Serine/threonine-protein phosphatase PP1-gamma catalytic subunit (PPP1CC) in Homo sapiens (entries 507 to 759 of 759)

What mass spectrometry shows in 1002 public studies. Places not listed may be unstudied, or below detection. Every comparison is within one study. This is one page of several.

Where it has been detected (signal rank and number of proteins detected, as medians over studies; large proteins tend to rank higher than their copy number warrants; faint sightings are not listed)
* BT40 cells  no. 2700 of 4600 (1 study)
* telencephalic organoids  no. 3100 of 5900 (1 study)
* trophoblast stem cells  no. 2600 of 4400 (1 study)
* JeKo-1 cells  no. 3000 of 5500 (1 study)
* osteoblasts  no. 3400 of 7100 (1 study)
* monocyte-derived mature dendritic cells (Homo sapiens with Human alphaherpesvirus 1)  no. 2500 of 3900 (1 study)
* bone marrow mesenchymal stem cells  no. 3400 of 7100 (1 study)
* HPAF-II cells  no. 2500 of 3800 (2 studies, 1800 to 3100)
* entorhinal cortex  no. 2800 of 4800 (1 study)
* bone marrow stromal stem cells  no. 2500 of 3700 (1 study)
* pancreatic tumor  no. 3700 of 8200 (2 studies, 2200 to 5200)
* iPSC-derived myoblasts  no. 3100 of 5700 (1 study)
* premotor cortex  no. 2500 of 3700 (1 study)
* A549 cells (Homo sapiens with Human adenovirus C serotype 5)  no. 3100 of 5600 (1 study)
* embryoid bodies  no. 3500 of 7200 (1 study)
* SiHa cells (Homo sapiens with Human papillomavirus type 16)  no. 2600 of 3900 (1 study)
* OV231 cells  no. 3500 of 7200 (1 study)
* pancreatic duct-like organoids  no. 3000 of 5200 (2 studies, 2500 to 3500)
* A549-ACE2 cells (Homo sapiens with Severe acute respiratory syndrome-related coronavirus)  no. 3100 of 5700 (1 study)
* SKM-1 cells  no. 3200 of 6000 (1 study)
* cardiac organoids  no. 2600 of 3900 (1 study)
* soleus muscle  no. 2900 of 4700 (2 studies, 2100 to 3600)
* oral squamous cell carcinoma  no. 2900 of 4600 (1 study)
* hippocampus  no. 2700 of 4100 (4 studies, 1100 to 3100)
* colon mucosa  no. 2600 of 3700 (2 studies, 2200 to 3000)
* white matter  no. 3100 of 5200 (2 studies, 2000 to 4200)
* Calu-3 cells (Homo sapiens with Severe acute respiratory syndrome coronavirus 2)  no. 3700 of 7500 (2 studies, 2700 to 4800)
* N/TERT keratinocytes  no. 2900 of 4700 (1 study)
* hepatocytes  no. 3100 of 5100 (1 study)
* interventricular septum  no. 3200 of 5400 (1 study)
* Calu-3 cells  no. 3800 of 7400 (2 studies, 2600 to 4900)
* KMS-34 cells  no. 3000 of 4700 (1 study)
* HSMM-C3 cells  no. 2800 of 4100 (1 study)
* CA1 region of hippocampus  no. 3200 of 5300 (1 study)
* MM6 cells  no. 3400 of 5900 (1 study)
* giant cell tumor of bone cells  no. 3800 of 7000 (1 study)
* N/TERT-1 keratinocytes  no. 3700 of 6900 (1 study)
* kidney tubules  no. 3200 of 5000 (1 study)
* KBM-7 cells  no. 3900 of 7500 (1 study)
* ovarian carcinoma  no. 3000 of 4400 (1 study)
* A-498 cells  no. 3300 of 5300 (2 studies, 2000 to 4600)
* OV81.2 cells  no. 3900 of 7200 (1 study)
* Caco-2 cells (Homo sapiens with Severe acute respiratory syndrome coronavirus 2)  no. 3200 of 4900 (3 studies, 2200 to 4800)
* MOLT-4 cells  no. 3600 of 6100 (1 study)
* 293T cells  no. 3400 of 5400 (2 studies, 1600 to 5200)
* exocrine pancreas parenchyma  no. 3600 of 5900 (1 study)
* breast  no. 3800 of 6600 (2 studies, 3700 to 3800)
* cervical squamous cell carcinoma cells  no. 3700 of 6300 (1 study)
* intestinal epithelial cell monolayers  no. 3500 of 5500 (1 study)
* Merkel cell carcinoma xenograft tumor (Homo sapiens with Mus musculus)  no. 4900 of 11000 (1 study)
* Capan-2 cells  no. 3300 of 4900 (1 study)
* thoracic aorta  no. 3900 of 6800 (1 study)
* lentoid bodies  no. 4500 of 8700 (1 study)
* liver spheroids  no. 3700 of 5900 (1 study)
* ME-1 cells  no. 3700 of 5800 (1 study)
* HFFF-TERT fibroblasts (Homo sapiens with human cytomegalovirus)  no. 3800 of 5800 (1 study)
* pancreatic stroma  no. 3600 of 5300 (1 study)
* PEO1 cells  no. 4000 of 6300 (1 study)
* melanoma  no. 4300 of 7300 (1 study)
* 1BR3-hTERT cells  no. 4300 of 7400 (1 study)
* MEL202 R625G-DEG cells  no. 4500 of 7900 (1 study)
* retinal pigment epithelium  no. 4300 of 7100 (1 study)
* iPSC-derived astrocytes (Homo sapiens with JC polyomavirus)  no. 4500 of 7600 (1 study)
* SW1990 cells  no. 4400 of 7000 (1 study)
* MDA-MB-468 cells  no. 3900 of 5600 (3 studies, 2100 to 5600)
* OCI-Ly1 cells  no. 4700 of 7900 (1 study)
* HFFF-TERT fibroblasts  no. 4400 of 6900 (2 studies, 3500 to 5400)
* HFFF-TERT fibroblasts (Homo sapiens with Vaccinia virus)  no. 4500 of 6900 (2 studies, 3700 to 5300)
* RC-K8 cells  no. 4800 of 7800 (1 study)
* kidney tubulointerstitium  no. 4600 of 6800 (1 study)
* A549-hACE2 cells (Homo sapiens with Severe acute respiratory syndrome coronavirus 2)  no. 4600 of 6700 (1 study)
* A549-hACE2 cells  no. 4700 of 6700 (1 study)
* valve interstitial cells  no. 5000 of 7600 (1 study)
* kidney tubular epithelial cells  no. 5500 of 9200 (1 study)
* 293T cells (Homo sapiens with Severe acute respiratory syndrome coronavirus 2)  no. 5000 of 7600 (1 study)
* iPSC-derived neuronal cells  no. 5100 of 7600 (1 study)
* prefrontal cortex  no. 5400 of 8500 (1 study)
* iPSC-derived neural cells  no. 5300 of 8300 (1 study)

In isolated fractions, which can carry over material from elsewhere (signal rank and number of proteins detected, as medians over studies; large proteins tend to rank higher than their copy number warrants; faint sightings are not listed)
* IMR-90 cells, insoluble fraction  no. 200 of 7300 (1 study)
* engineered vascular tissue, ECM-enriched extract (guanidine)  no. 380 of 7800 (1 study)
* engineered vascular tissue, soluble extract  no. 470 of 8100 (1 study)
* HEK293F cells, nucleus  no. 380 of 5100 (1 study)
* pancreatic cancer cell lines, nucleus  no. 300 of 2800 (1 study)
* HEK293 cells, mitochondria  no. 430 of 5200 (4 studies, 170 to 790)
* naive pluripotent stem cells, chromatin  no. 460 of 5600 (1 study)
* HEK293 cells, nucleoplasm  no. 430 of 4000 (1 study)
* pancreatic cancer cell lines, cell surface  no. 440 of 3600 (1 study)
* NCCIT cells, membranes  no. 430 of 3400 (1 study)
* NB-EBC1 cells, plasma membrane  no. 560 of 5000 (1 study)
* HEK293 cells, Sarkosyl-soluble fraction  no. 460 of 3300 (1 study)
* MCF7 cells, extracellular vesicles  no. 260 of 940 (1 study)
* MCF10A cells, extracellular vesicles  no. 300 of 1000 (1 study)
* MDA-MB-231 cells, nucleus  no. 660 of 4600 (1 study)
* HEK293F cells, cytoplasm  no. 800 of 5700 (1 study)
* HEK293 cells, chromatin  no. 710 of 4500 (1 study)
* HL-60 cells, nucleus  no. 390 of 1300 (1 study)
* PC-3 cells, membranes  no. 760 of 4600 (1 study)
* HAP1 cells, mitochondria  no. 600 of 2700 (1 study)
* amniotic fluid, extracellular vesicles  no. 740 of 4100 (2 studies, 680 to 800)
* BEAS-2B cells, nucleus  no. 700 of 3600 (1 study)
* HAP1 cells, nucleus  no. 580 of 2400 (1 study)
* NLF cells, plasma membrane  no. 840 of 4300 (1 study)
* SU-DHL-5 cells, chromatin  no. 740 of 3400 (1 study)
* Expi293F cells, extracellular vesicles  no. 690 of 2900 (1 study)
* HEK293F cells, sucrose cushion pellet  no. 600 of 2000 (1 study)
* SK-N-BE(2)-C cells, plasma membrane  no. 950 of 4900 (1 study)
* HEK293T cells, microsomes  no. 1100 of 6400 (1 study)
* NGP cells, plasma membrane  no. 1000 of 5500 (1 study)
* glioblastoma cells, mitochondria-associated membranes  no. 1200 of 7500 (1 study)
* HEK293 cells, soluble fraction  no. 920 of 4300 (1 study)
* angular gyrus, sarkosyl-insoluble fraction  no. 1300 of 7500 (1 study)
* Jurkat cells, extracellular vesicles  no. 950 of 4100 (2 studies, 760 to 1100)
* SH-SY5Y cells, plasma membrane  no. 1000 of 4600 (1 study)
* KM12L4a cells, culture medium  no. 800 of 2700 (1 study)
* KBM-7 cells, chromatin  no. 870 of 3200 (1 study)
* HEK293T cells, lysosomes  no. 810 of 2700 (1 study)
* SK-N-AS cells, plasma membrane  no. 1000 of 4400 (1 study)
* HCT116 cells, nucleus  no. 1100 of 4700 (1 study)
* virions (Zaire ebolavirus with Homo sapiens)  no. 950 of 3300 (1 study)
* NBL-S cells, plasma membrane  no. 1200 of 4800 (1 study)
* IMR-90 cells, soluble fraction  no. 1500 of 7100 (1 study)
* MDA-MB-231 cells, cytosol  no. 1300 of 4200 (1 study)
* BLaER1 cells, chromatin  no. 1400 of 4800 (1 study)
* K562 cells, NP-40-soluble fraction  no. 1600 of 5400 (1 study)
* A549 cells, early endosomes (Homo sapiens with Influenza A virus)  no. 1900 of 7400 (1 study)

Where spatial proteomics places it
* plasma membrane (UniProt gives cytoplasm and nucleus)  HEK293 cells, iNeurons

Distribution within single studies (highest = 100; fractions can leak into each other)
* induced pluripotent stem cells 100, neural progenitor cells 42, cortical neurons 33
* BEL-1 cells cell surface 100, RS4;11 cells cell surface 92, EBV B lymphoblastoid cells cell surface 48, KOPN-8 cells cell surface 41, down to SUP-B15 cells cell surface 15
* UT-7 cells 100, SET-2 cells 91, OCI-AML3 cells 89, SIG-M5 cells 84, down to MM1 cells 20
* KYSE-270 cells 100, COR-L24 cells 88, TT cells 35, SU.86.86 cells 21
* HLF cells 100, PLC/PRF/5 cells 88, HLE cells 83, SNU-182 cells 82, down to SNU-387 cells 36
* A431 cells 100, K562 cells 97, SK-MEL-147 cells 91, Jurkat cells 82, down to NCI-H1975 cells 40
* HLF cells 100, PLC/PRF/5 cells 89, HLE cells 83, SNU-182 cells 83, down to SNU-387 cells 35
* fractions of neural stem cells: nucleus 100, whole 34, cytosol 30
* fractions of DiFi cells: extracellular vesicles 100
* fractions of HEK293T cells: microsomes 100, whole 67, REEP5-positive ER membrane vesicles 53
* fractions of MDA-MB-231 cells: small extracellular vesicles 100, motile vesicles 75, large extracellular vesicles 54, blebbisomes 47

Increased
* human A549 lung carcinoma cells (lysate); actinomycin D + nutlin-3a vs untreated: 2.3× (n=3)
* human BT-549 breast cancer cells vs human MCF-10A breast epithelial cells; BT-549 triple-negative breast cancer cells vs non-tumorigenic MCF-10A cells: 1.6× (n=9)
* patient-derived GNS166 glioma stem cells cultured as adherent neural stem cell cultures; 5 µM FRB44 vs untreated: 2.5× (n=4)
* patient-derived GNS166 glioma stem cells cultured as adherent neural stem cell cultures; 5 µM FRB56 vs untreated: 2.6× (n=4)
* human H9 embryonic stem cells; UBE2K shRNA knockdown vs non-targeting shRNA: 1.7× (n=5)
* human HEK293T cells; MG132 vs DMSO in cysteine-free medium: 1.9× (n=4)
* day-12 induced neurons derived from human H9 embryonic stem cells; FAM134A/B/C, TEX264 and CCPG1 quintuple knockout vs wild type: 1.6× (n=3)
* human induced pluripotent stem cells 201B7 vs human dermal fibroblasts HDF1388 in culture; iPSC 201B7 vs parental dermal fibroblasts: 1.6× (n=3)
* human NGN3-inducible iPSC-derived neurons (NGN3m line) differentiated in culture; day 1 vs day 0 of doxycycline-induced NGN3 differentiation: 1.6× (n=3)
* human NGN3-inducible iPSC-derived neurons (NGN3m line) differentiated in culture; day 5 vs day 0 of doxycycline-induced NGN3 differentiation: 1.5× (n=3)
* formalin-fixed paraffin-embedded liver tissue from patients with hepatocellular carcinoma; lymphocyte-rich hepatocellular carcinoma vs adjacent normal tissue: 1.5× (n=13)
* human MDA-MB-231 breast cancer cells vs human MCF-10A breast epithelial cells; MDA-MB-231 triple-negative breast cancer cells vs non-tumorigenic MCF-10A cells: 2.7× (n=9)
* human PC3 prostate cancer cells vs human RWPE-1 benign prostate epithelial cells; PC3 prostate cancer cells vs benign RWPE-1 cells, both in MEM: 1.5× (n=3)
* in vitro differentiated human SGBS adipocytes; rosiglitazone vs DMSO (4 days): 1.5× (n=4)
* in vitro differentiated human SGBS adipocytes; rosiglitazone vs DMSO (8 days): 1.8× (n=3)
* urothelial bladder cancer tissue from patients; stage T1 grade 2-3 vs stage Ta grade 1 tumours: 2.5× (n=6)
* urothelial bladder cancer tissue from patients; stage T2-T3 grade 3 vs stage Ta grade 1 tumours: 2.3× (n=6)

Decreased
* human A375 melanoma cells; vemurafenib (24 h) vs untreated: 2× (n=3)
* human A549-ACE2 cells; DZNep vs vehicle, mock-infected: quantified only in mock vehicle (n=4)
* primary B cells isolated from human peripheral blood and cultured; EBV infection (4 days) vs uninfected: 1.3× (n=3)
* primary B cells isolated from human peripheral blood and cultured; EBV infection (7 days) vs uninfected: 1.5× (n=3)
* primary B cells isolated from human peripheral blood and cultured; EBV infection (14 days) vs uninfected: 1.5× (n=3)
* primary B cells isolated from human peripheral blood and cultured; EBV infection (28 days) vs uninfected: 1.5× (n=3)
* chromatin fraction of human BLaER1 cells; 24 h after induction vs uninduced, both DMSO vehicle: 1.7× (n=3)
* human cerebral organoids derived from stem cells; day 120 vs day 0 of differentiation: 1.3× (n=4)
* embryoid bodies differentiated from human HS980 embryonic stem cells vs human HS980 embryonic stem cells; embryoid body differentiation vs undifferentiated stem cells: 1.6× (n=3)
* human induced pluripotent stem cells undergoing hepatogenic differentiation; day 12 of hepatogenic differentiation vs day 0 undifferentiated: 2.1× (n=4)
* human induced pluripotent stem cells undergoing hepatogenic differentiation; day 12 of HC3X differentiation vs day 0 undifferentiated: 2× (n=4)
* human induced pluripotent stem cells undergoing hepatogenic differentiation; day 20 of HC3X differentiation vs day 0 undifferentiated: 2.1× (n=4)
* hepatic progenitor cells (day 9 of differentiation) derived from human embryonic stem cells; HNF4A DNA-binding domain deletion vs wild type, at day 9: 1.5× (n=4)
* human HT-1080 fibrosarcoma cells; miR-940 overexpression vs control pre-miR transfection: 4.9× (n=4)
* human imBMEP-A immortalized bone marrow erythroid progenitor cells; day 7 vs day 0 of differentiation: 2.6× (n=8)
* H9 human embryonic stem cells differentiating into induced neurons by NGN2 induction; day 1 vs day 0 of neuronal differentiation: 1.4× (n=2)
* H9 human embryonic stem cells differentiating into induced neurons by NGN2 induction; day 2 vs day 0 of neuronal differentiation: 1.5× (n=2)
* H9 human embryonic stem cells differentiating into induced neurons by NGN2 induction; day 4 vs day 0 of neuronal differentiation: 1.9× (n=2)
* H9 human embryonic stem cells differentiating into induced neurons by NGN2 induction; day 6 vs day 0 of neuronal differentiation: 2.1× (n=2); this study has 3 more such comparisons
* human iPSC-derived NGN2-induced glial-free excitatory neurons (igNeurons) differentiated from iPSCs; 9 days of differentiation vs undifferentiated iPSCs: 1.7× (n=3)
* human induced pluripotent stem cells differentiated into keratinocytes in culture; day 17 of differentiation vs day 0: 2.2× (n=5)
* human Ff-I01 iPSCs differentiated into hepatocyte-like cells in 2D culture; day 7 of differentiation vs day 0 iPSCs: 1.5× (n=3)
* human Ff-I01 iPSCs differentiated into hepatocyte-like cells in 2D culture; day 9 of differentiation vs day 0 iPSCs: 1.4× (n=3)
* human Ff-I01 iPSCs differentiated into hepatocyte-like cells in 2D culture; day 11 of differentiation vs day 0 iPSCs: 1.7× (n=3)
* human Ff-I01 iPSCs differentiated into hepatocyte-like cells in 2D culture; day 13 of differentiation vs day 0 iPSCs: 1.7× (n=3); this study has 2 more such comparisons
* human K029A melanoma cells; pitavastatin (24 h) vs DMSO, in BRAF-inhibitor resistant cells: 1.4× (n=3)
* human K562 cells with SNORD91A gene inactivated; PMA vs untreated, in SNORD91A-inactivated cells: 1.6× (n=4)
* lysosomes isolated by Lyso-IP from human K562 CRISPRi cells (total lysosomal extract); ATP6V1E1 knockdown vs non-targeting control: 2.1× (n=3)
* human KM-12 colorectal cancer cells; 100 nM CG-428 (2 h) vs DMSO: 1.9× (n=3)
* human KM-12 colorectal cancer cells; 100 nM CG-428 (6 h) vs DMSO: 3.2× (n=3)
* human KM-12 colorectal cancer cells; 100 nM JWJ-378 (6 h) vs DMSO: 2.6× (n=3)
* human LNCaP cells grown in charcoal-stripped serum medium; 10 nM R1881 vs ethanol vehicle: 2.6× (n=3)
* human LUHMES cells differentiated towards neurons in culture; day 15 of differentiation vs day 0, wild type: 1.8× (n=3)
* human MCF10A cells; TGF-β1 (10 days) vs untreated: 1.3× (n=2)
* human MCF-7 breast cancer cells; 3T3-L1A-derived extracellular vesicles (2 µg/ml, 48 h) vs untreated: 1.6× (n=9)
* human MDA-MB-231 breast cancer cells; palbociclib (7 days) vs DMSO, in serum-containing medium: 1.4× (n=2)
* human MHH-ES-1 Ewing sarcoma cells with doxycycline-inducible EWSR1-FLI1 shRNA; doxycycline-induced EWSR1-FLI1 knockdown vs untreated: 1.9× (n=3)
* extracellular vesicles secreted by human MOLM-14 acute myeloid leukemia cells; 100 nM crenolanib vs DMSO control: 1.3× (n=3)
* human primary myoblasts from quadriceps muscle; Zika virus Pf13 (48 h) vs mock-infected: quantified only in Mock 48 h (n=3)
* primary human myotubes differentiated in culture from skeletal muscle myoblasts in serum-free medium; day 10 vs day 1 of differentiation, without IGF1: 1.6× (n=4)
* primary human myotubes differentiated in culture from skeletal muscle myoblasts in serum-free medium; day 10 vs day 1 of differentiation, with IGF1: 1.8× (n=4)
* neural progenitor cells differentiated from human induced pluripotent stem cells vs human induced pluripotent stem cells; neural progenitor cells vs pluripotent stem cells: 2.3× (n=6)
* human OMM2.5 uveal melanoma cells expressing Cas9 with a doxycycline-inducible CDS2 sgRNA; doxycycline-induced CDS2 knockout vs DMSO vehicle: 1.5× (n=3)
* human PC3 cells; compound T (48 h) vs DMSO: 1.6× (n=3)
* human RD-ES Ewing sarcoma cells with doxycycline-inducible EWSR1-FLI1 shRNA; doxycycline-induced EWSR1-FLI1 knockdown vs untreated: 1.7× (n=3)
* human RPE1 cells arrested in G1 with palbociclib; palbociclib 6 days vs 2 days: 1.3× (n=3)
* formalin-fixed paraffin-embedded testis biopsies from men with azoospermia; Sertoli cell only syndrome vs obstructive azoospermia with normal spermatogenesis: 9.5× (n=9)
* culture supernatant of human THP-1 cells; TNF plus cycloheximide (24 h) vs before treatment: 1.8× (n=4)
* PMA-differentiated human THP-1 macrophages vs human THP-1 cells; PMA-differentiated M0 macrophages vs undifferentiated THP-1 monocytes: 2.3× (n=3)
* human U1 promonocytic cells latently infected with HIV-1; DON vs untreated: 1.3× (n=3)
* human U1 promonocytic cells latently infected with HIV-1; DON plus prostratin vs untreated: 1.4× (n=3)

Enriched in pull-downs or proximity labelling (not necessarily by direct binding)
* RIME pull-downs from human 42D enzalutamide-resistant prostate cancer cells; ARNTL pull-down vs IgG, enzalutamide-resistant 42D cells: quantified only in ARNTL 42D (n=4)
* anti-His pull-downs from human A549 lung carcinoma cells transfected with GFP-His-tagged constructs; NCAP-GFP-His pull-down vs GFP-His alone, both untreated: quantified only in NCAP, untreated (n=3)
* pull-downs with NeutrAvidin beads from lysates of human bone marrow stromal cells; sHA1 pull-down vs biotin alone: quantified only in sHA1 (n=5)
* anti-FLAG pull-downs from mitochondria isolated from human Flp-In T-REx 293 cells; FLAG-Lpg1625 pull-down vs wild-type control pull-down: 80× (n=3, technical repeats)
* co-immunoprecipitates from human foreskin fibroblasts (HFF); anti-PP1 pull-down vs control IgG, mock-infected, 4 h: quantified only in PP1 mock 4 h (n=3)
* co-immunoprecipitates from human foreskin fibroblasts (HFF); anti-PP1 pull-down vs control IgG, mock-infected, 96 h: quantified only in PP1 mock 96 h (n=3)
* chromatin immunoprecipitates from doxycycline-induced human H9-TCF7L1 embryonic stem cells; anti-FLAG (FLAG-TCF7L1) pull-down vs IgG control: 5.8× (n=3)
* Sec61b pull-downs from human HEK293 cells; wild-type Sec61b pull-down vs control pull-down: 16× (n=2)
* Sec61b pull-downs from human HEK293 cells; wild-type Sec61b pull-down with ER stress-inducing drug vs control pull-down: 16× (n=2)
* anti-GFP pull-downs from human HEK293 cells expressing ZCCHC4-GFP vs anti-GFP pull-downs from human HEK293 cells expressing GFP; ZCCHC4-GFP pull-down vs GFP alone: 4.4× (n=6)
* Strep-Tactin pull-downs from human HEK293 Flp-In T-REx cells stably expressing Strep-HA tagged bait proteins; PP1alpha pull-down vs GFP alone: 98× (n=3)
* anti-Strep pull-downs from human HEK293 Flp-In T-REx cells inducibly expressing SH-tagged bait; SH-SZT2 pull-down (starved) vs SH-GFP pull-down: quantified only in SZT2 starved (n=6)
* anti-FLAG pull-downs from human HEK-293 cells; full-length MAGOH pull-down vs anti-FLAG control: quantified only in MAGOH full length (n=3)
* anti-FLAG pull-downs from human HEK-293 cells; MAGOH-Δ37 pull-down vs anti-FLAG control: quantified only in MAGOH-Δ37 (n=3)
* anti-FLAG pull-downs from human HEK293T cells; FLAG-SCRIB pull-down vs control pull-down: 620× (n=9)
* anti-FLAG pull-downs from human HEK293T cells; 3xFLAG-RRP1B pull-down vs empty FLAG vector, with non-targeting siRNA: 260× (n=3)
* anti-FLAG pull-downs from human HEK293T cells; FLAG-Nup50 (aa 1-120) pull-down vs empty vector: 4× (n=3)
* anti-GFP chromatin pull-downs from human HEK293T cells with doxycycline-induced GFP-tagged protein; ZBTB11-GFP pull-down vs GFP alone: quantified only in ZBTB11-GFP (n=2)
* anti-GFP chromatin pull-downs from human HEK293T cells with doxycycline-induced GFP-tagged protein; ZBTB7A-GFP pull-down vs GFP alone: quantified only in ZBTB7A-GFP (n=2)
* Strep pull-downs from human HEK293T cells; Strep-Nsp8 (with Nsp7) pull-down vs mock-transfected control pull-down: 3.5× (n=3)
* anti-GFP pull-downs from human HEK293T cells; GFP-PP1-NIPP1 pull-down vs GFP alone: quantified only in GFP-PP1-NIPP1 (n=3)
* Strep-Tactin pull-downs from human HEK293T cells; AKAP2 pull-down vs empty vector pull-down: 2.3× (n=3)
* anti-FLAG pull-downs from human HEK293T cells expressing dCas9 and a CXCR4-targeting gRNA; MCP-BEL1-VP16x2 pull-down vs unfused MCP pull-down: quantified only in BEL1-VP16x2 (n=4)
* anti-FLAG pull-downs from human HEK293T cells expressing dCas9 and a CXCR4-targeting gRNA; MCP-VP16x2-BEL1 pull-down vs unfused MCP pull-down: quantified only in VP16x2-BEL1 (n=4)
* anti-FLAG pull-downs from human HEK293T cells expressing dCas9 and a CXCR4-targeting gRNA; MCP-VIRF2-ICP4-11-MLLx3 pull-down vs unfused MCP pull-down: quantified only in VIRF2-ICP4-MLLx3 (n=4)
* anti-p53 (DO1) RIME pull-downs from nuclei of human HepG2 cells; p53 pull-down vs IgG control, in starvation medium: quantified only in p53 starvation (n=3)
* centrosome-bait immunoprecipitates from iPSC-derived human neural stem cells (day 15); CEP63 pull-down vs no-antibody control, DMSO-treated: quantified only in CEP63 DMSO (n=4)

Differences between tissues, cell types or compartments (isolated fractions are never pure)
* Homo sapiens; embryonal carcinoma cells vs foreskin fibroblasts: 1.6× higher (n=3)
* Homo sapiens A549 cells; late vs early endosomes, infected without amphotericin B: 1.9× lower (n=3)
* cortical brain tissue of healthy adult humans; isolated cerebral vessels vs bulk cortical tissue: 2.6× lower (n=4)
* Homo sapiens cultured cells; nucleus vs cytoplasm in mock-infected cells: 18× higher (n=4)
* conditioned medium of human DiFi colorectal cancer cells; supermeres vs extracellular vesicle pellet, 2D culture: quantified only in EV pellet 2D (n=3)
* conditioned medium of human DiFi colorectal cancer cells grown in a 3D hollow-fiber bioreactor; heavy EVs vs small EVs: quantified only in Small EVs (n=4)
* conditioned medium of human DiFi colorectal cancer cells grown in a 3D hollow-fiber bioreactor; non-vesicular fraction vs small EVs: quantified only in Small EVs (n=4)
* Homo sapiens; embryonic stem cells vs foreskin fibroblasts: 1.7× higher (n=3)
* Homo sapiens; fibroblasts vs iPSCs: 1.5× lower (n=3)
* Homo sapiens HEK293F cells; nuclear fraction vs cytoplasmic fraction: 2.7× higher (n=4)
* human HEK293T cells expressing cleavable epitope-tagged REEP5; microsomes vs cell lysate: 1.4× higher (n=3)
* Homo sapiens; Huh-7 Lunet hepatoma cells vs HEK293 cells: 2.2× lower (n=4)
* extracellular vesicles from conditioned medium of human Jurkat cells; 100,000 g pellet vs 10,000 g pellet: 1.5× higher (n=3)
* human neural stem cells; nucleus vs whole cell input: 2.6× higher (n=4)
* human neural stem cells; nucleus vs cytosol: 2.8× higher (n=4)
* Homo sapiens; hSYN1::dTomato+ neurons vs SOX2::EGFP+ progenitors at day 40: 1.5× lower (n=3)
* Homo sapiens; hSYN1::dTomato+ neurons vs SOX2::EGFP+ progenitors at day 120: 1.3× higher (n=3)
* Homo sapiens; PC3 vs 22RV1 cells, both vehicle controls in full medium: 2.6× higher (n=2)
* human SW620 colorectal cancer cells; small extracellular vesicles vs cell lysate: quantified only in SW620 sEV (n=3)
* human SW620 colorectal cancer cells; large extracellular vesicles vs cell lysate: quantified only in SW620 lEV (n=3)

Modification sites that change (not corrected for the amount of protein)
* K6 acetylation (P36873): human JJN3 multiple myeloma cells; KANSL2 knockout vs wild type: 1.5× lower (n=4)